Proteins in human plasma remaining after immunoglobulin affinity capture

Human blood plasma was incubated with affinity beads to capture immunoglobulins for antibody glycosylation analysis, and the unbound supernatant was digested with trypsin and analysed by label-free proteomics. This fraction shows which plasma proteins stay behind and serves as a check on how efficiently antibodies were removed.

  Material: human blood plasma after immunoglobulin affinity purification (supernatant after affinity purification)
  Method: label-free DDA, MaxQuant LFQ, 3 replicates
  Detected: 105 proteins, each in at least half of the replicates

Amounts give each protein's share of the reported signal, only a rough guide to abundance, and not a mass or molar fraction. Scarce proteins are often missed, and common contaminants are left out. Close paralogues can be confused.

Albumin (ALB): 70%; Apolipoprotein A-I (APOA1): 3.8%; Serotransferrin (TF): 2.3%; Alpha-1-antitrypsin (SERPINA1): 2%; Immunoglobulin heavy constant gamma 3 (IGHG3): 1.7%; Haptoglobin (HP): 1.3%; Alpha-1-acid glycoprotein 1 (ORM1): 1.2%; Apolipoprotein A-II (APOA2): 1.2%; Immunoglobulin gamma-1 heavy chain (IGHG1): 1.2%; Immunoglobulin heavy constant gamma 2 (IGHG2): 1.2%; Hemopexin (HPX): 1%; Fibrinogen alpha chain (FGA): 1%.
Immunoglobulin kappa light chain (P0DOX7): 0.89%; Transthyretin (TTR): 0.81%; Alpha-2-macroglobulin (A2M): 0.74%; Alpha-2-HS-glycoprotein (AHSG): 0.59%; Fibrinogen gamma chain (FGG): 0.54%; Complement C3 (C3): 0.52%; Immunoglobulin kappa constant (IGKC): 0.52%, found in 2 of 3; Fibrinogen beta chain (FGB): 0.42%; Immunoglobulin lambda constant 2 (IGLC2/IGLC3/IGLC6): 0.39%; Immunoglobulin heavy constant alpha 1 (IGHA1): 0.35%; Ceruloplasmin (CP): 0.32%; Vitamin D-binding protein (GC): 0.31%.
Apolipoprotein C-III (APOC3): 0.31%; Apolipoprotein C-I (APOC1): 0.26%; Immunoglobulin heavy constant mu (IGHM): 0.23%; Beta-2-glycoprotein 1 (APOH): 0.22%; Kininogen-1 (KNG1): 0.21%; Clusterin (CLU): 0.21%; Inter-alpha-trypsin inhibitor heavy chain H2 (ITIH2): 0.21%; Immunoglobulin lambda-1 light chain (IGLL5/IGLC1): 0.19%; Alpha-1-acid glycoprotein 2 (ORM2): 0.18%; Alpha-1-antichymotrypsin (SERPINA3): 0.18%; Immunoglobulin kappa variable 2-29 (IGKV2-29): 0.17%, found in 2 of 3; Inter-alpha-trypsin inhibitor heavy chain H1 (ITIH1): 0.17%.
Plasminogen (PLG): 0.15%; Antithrombin-III (SERPINC1): 0.14%; Vitronectin (VTN): 0.14%; Prothrombin (F2): 0.14%; Complement C4-B (C4B): 0.13%; Histidine-rich glycoprotein (HRG): 0.12%; Plasma protease C1 inhibitor (SERPING1): 0.12%; Apolipoprotein B-100 (APOB): 0.12%; Alpha-1B-glycoprotein (A1BG): 0.12%; Apolipoprotein D (APOD): 0.11%; Inter-alpha-trypsin inhibitor heavy chain H4 (ITIH4): 0.11%; Complement factor H (CFH): 0.11%.
Complement factor B (CFB): 0.1%; Hemoglobin subunit beta (HBB): 0.1%; Gelsolin (GSN): 0.096%; Immunoglobulin heavy constant gamma 4 (IGHG4): 0.081%; Protein AMBP (AMBP): 0.079%; Heparin cofactor 2 (SERPIND1): 0.078%; Serum paraoxonase/arylesterase 1 (PON1): 0.075%; Hemoglobin subunit alpha (HBA1): 0.073%; Apolipoprotein E (APOE): 0.066%; Apolipoprotein A-IV (APOA4): 0.066%; Apolipoprotein C-II (APOC2): 0.062%; Serum amyloid P-component (APCS): 0.06%.
Serum amyloid A-4 protein (SAA4): 0.06%; Angiotensinogen (AGT): 0.059%; Afamin (AFM): 0.054%; Immunoglobulin alpha-2 heavy chain (P0DOX2): 0.052%; Fibronectin (FN1): 0.047%; Complement component C9 (C9): 0.045%; Alpha-2-antiplasmin (SERPINF2): 0.042%; N-acetylmuramoyl-L-alanine amidase (PGLYRP2): 0.034%; C4b-binding protein alpha chain (C4BPA): 0.032%; Retinol-binding protein 4 (RBP4): 0.031%; Corticosteroid-binding globulin (SERPINA6): 0.029%; Immunoglobulin heavy variable 3-7 (IGHV3-7/IGHV3-21/IGHV3-48/…): 0.028%.
Haptoglobin-related protein (HPR): 0.026%; Complement component C7 (C7): 0.026%; Zinc-alpha-2-glycoprotein (AZGP1): 0.026%; Complement C5 (C5): 0.026%; Complement factor I (CFI): 0.024%; Carboxypeptidase N subunit 2 (CPN2): 0.024%; Plasma kallikrein (KLKB1): 0.023%; Complement component C8 alpha chain (C8A): 0.022%; Complement component C8 gamma chain (C8G): 0.022%; Apolipoprotein M (APOM): 0.021%, found in 2 of 3; Pigment epithelium-derived factor (SERPINF1): 0.021%; Apolipoprotein L1 (APOL1): 0.02%.
Platelet basic protein (PPBP): 0.019%; Lumican (LUM): 0.018%; Thyroxine-binding globulin (SERPINA7): 0.017%; Leucine-rich alpha-2-glycoprotein (LRG1): 0.017%; Complement factor H-related protein 1 (CFHR1): 0.015%; Coagulation factor XII (F12): 0.014%; Inter-alpha-trypsin inhibitor heavy chain H3 (ITIH3): 0.014%; Complement component C8 beta chain (C8B): 0.012%; Tetranectin (CLEC3B): 0.012%; Complement component C6 (C6): 0.012%; Glutathione peroxidase 3 (GPX3): 0.012%, found in 2 of 3; Actin, cytoplasmic 1 (ACTB/ACTG1): 0.01%.
Kallistatin (SERPINA4): 0.0097%; Insulin-like growth factor-binding protein complex acid labile subunit (IGFALS): 0.008%; Fibulin-1 (FBLN1): 0.0072%; Vitamin K-dependent protein S (PROS1): 0.0058%, found in 2 of 3; Carboxypeptidase B2 (CPB2): 0.0056%; Factor VII-activating protease (HABP2): 0.0051%, found in 2 of 3; Complement C2 (C2): 0.005%, found in 2 of 3; Complement C1r subcomponent (C1R): 0.0009%; Complement C1s subcomponent (C1S): 0.00033%, found in 2 of 3.

Albumin, apolipoprotein A-I, transferrin and alpha-1-antitrypsin dominate, as in ordinary plasma. Values are each protein's share of the total intensity in the sample, not absolute amounts. IgG heavy chains, IgA, IgM and kappa and lambda light chains are still detected, so capture of IgG by the beads was incomplete. Hemoglobin beta is detected at a low level, which probably reflects slight hemolysis.